Putative transcription factor (MGAL_10B005941), Mytilus galloprovincialis

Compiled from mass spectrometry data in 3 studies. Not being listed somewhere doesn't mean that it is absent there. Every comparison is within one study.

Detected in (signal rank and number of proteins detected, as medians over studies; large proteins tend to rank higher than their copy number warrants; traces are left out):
hemocytes  rank 420 of 1100 (1 study)
gill  rank 1300 of 3600 (1 study)
oocytes  rank 1800 of 2700 (1 study)